Title: 23687404 – Glyceraldehyde-3-phosphate dehydrogenase in Aedes aegypti [J9HYM2]

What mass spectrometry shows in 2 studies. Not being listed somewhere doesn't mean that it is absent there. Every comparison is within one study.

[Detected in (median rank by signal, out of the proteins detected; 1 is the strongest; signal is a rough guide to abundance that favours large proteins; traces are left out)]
- midgut; rank 20 of 2900 (1 study)
- embryo (Aedes aegypti with Wolbachia pipientis); rank 17 of 1000 (1 study)
- testis (Aedes aegypti with Wolbachia pipientis); rank 170 of 2400 (1 study)

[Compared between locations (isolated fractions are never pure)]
- Aedes aegypti | early embryo vs testis | 3-fold higher (n=3)